# Prnp (Major prion protein) in Rattus norvegicus

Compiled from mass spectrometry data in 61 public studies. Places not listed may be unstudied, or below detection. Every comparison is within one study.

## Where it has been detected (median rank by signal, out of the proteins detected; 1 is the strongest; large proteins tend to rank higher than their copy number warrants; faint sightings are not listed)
* cerebrospinal fluid — no. 110 of 730 (2 studies, 86 to 130)
* cerebral cortex — no. 380 of 3900 (1 study)
* neocortex — no. 540 of 3300 (1 study)
* trigeminal ganglion — no. 740 of 4800 (1 study)
* hippocampus — no. 790 of 4600 (8 studies, middle half 670 to 950)
* lateral septum — no. 750 of 3800 (1 study)
* blood — no. 490 of 1400 (1 study)
* atrial cardiomyocytes — no. 1000 of 4400 (1 study)
* nucleus accumbens — no. 1300 of 5900 (2 studies, 1200 to 1400)
* spinal dorsal horn — no. 740 of 1700 (1 study)
* spinal cord — no. 1300 of 5500 (4 studies, 780 to 2100)
* submandibular gland — no. 1300 of 4700 (1 study)
* brain — no. 1000 of 2800 (7 studies, 660 to 1600)
* medial amygdala — no. 1400 of 4500 (1 study)
* INS-1E cells — no. 2200 of 10000 (1 study)
* urine — no. 970 of 1900 (1 study)
* medial prefrontal cortex — no. 1600 of 4500 (1 study)
* bone marrow mesenchymal stromal cells — no. 2100 of 7300 (1 study)
* frontal cortex — no. 2000 of 5800 (2 studies, 1000 to 2900)
* cultured neuronal cells — no. 2100 of 6300 (1 study)
* INS-1 832/13 cells — no. 1700 of 3200 (1 study)
* cortical neurons — no. 2100 of 4700 (1 study)
* testis — no. 2100 of 4200 (2 studies, 1300 to 2800)
* neurointermediate lobe of pituitary — no. 3000 of 7400 (2 studies, 2600 to 3300)
* heart left ventricle — no. 1900 of 2800 (1 study)
* cardiomyocytes — no. 2600 of 4700 (2 studies, 1900 to 3200)
* astrocytes — no. 2300 of 3700 (1 study)
* cerebellar white matter — no. 2700 of 4900 (1 study)
* right ventricle — no. 2800 of 5300 (1 study)
* heart — no. 2900 of 5500 (4 studies, 2300 to 4200)
* INS-1 cells — no. 2900 of 5000 (1 study)
* left ventricle — no. 3000 of 5400 (1 study)
* left atrium — no. 3100 of 5600 (1 study)
* right atrium — no. 3200 of 5700 (1 study)
* cerebellum molecular layer — no. 3300 of 5100 (1 study)
* primitive heart tube — no. 4900 of 7100 (1 study)

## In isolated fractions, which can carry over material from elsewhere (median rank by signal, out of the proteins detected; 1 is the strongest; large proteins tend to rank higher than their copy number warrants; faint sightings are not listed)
* cortical neurons, cell surface — no. 25 of 830 (1 study)
* cultured neuronal cells, culture medium — no. 110 of 2900 (1 study)
* brain, synaptic vesicles — no. 400 of 3200 (1 study)
* INS-1E cells, nucleus — no. 810 of 9300 (1 study)
* frontal cortex, synaptosomes — no. 780 of 6700 (1 study)
* PC12 cells, culture medium — no. 560 of 1900 (1 study)
* hippocampus, synaptoneurosomes — no. 1100 of 3800 (1 study)
* L6 myoblasts, membranes — no. 1500 of 6200 (1 study)
* INS-1E cells, membranes — no. 1800 of 9300 (1 study)

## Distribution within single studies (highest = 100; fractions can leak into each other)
* brain 100, heart 12, skeletal muscle 11, testis 10, down to lung 6
* fractions of INS-1E cells: nucleus 100, membranes 23, whole 17, cytoplasm 3

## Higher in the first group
* hypoxia-ischemia with placebo vs sham surgery [left brain hemisphere of postnatal day 7 Wistar rat pups]: 1.6x (n=12)
* VAMP7 knockout vs wild type [secreted proteins in the culture medium of rat PC12 cells]: 3.9x (n=3)

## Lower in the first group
* thapsigargin 200 nM (16 h) vs untreated [rat INS-1E insulinoma cells]: 1.5x (n=2)
* thapsigargin 200 nM (24 h) vs untreated [rat INS-1E insulinoma cells]: 1.4x (n=2)
* 1 day of differentiation vs undifferentiated myoblasts [membrane-enriched fraction of rat L6 myoblast cell line differentiated into myotubes]: 1.4x (n=3)
* 3 days of differentiation vs undifferentiated myoblasts [membrane-enriched fraction of rat L6 myoblast cell line differentiated into myotubes]: 1.8x (n=3)
* 7-day myotubes vs undifferentiated myoblasts [membrane-enriched fraction of rat L6 myoblast cell line differentiated into myotubes]: 1.4x (n=3)

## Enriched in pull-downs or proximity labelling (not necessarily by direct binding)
* UV crosslinking vs no UV, after pacSph labelling [streptavidin pull-downs of pacSph-labelled sphingolipid-protein complexes from Sgpl1-knockout rat Ins1E cells]: 4.3x (n=4, technical repeats)

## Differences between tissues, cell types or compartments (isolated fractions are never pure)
* brain vs liver [Rattus norvegicus]: quantified only in brain (n=3)
* cytoplasm vs total lysate [Rattus norvegicus INS-1E cells]: 9.2x lower (n=3)
* nucleus vs total lysate [Rattus norvegicus INS-1E cells]: 5.3x higher (n=3)
* liver vs brain [Rattus norvegicus]: quantified only in brain (n=8, technical repeats)
* testis vs kidney [Rattus norvegicus]: quantified only in testis (n=4)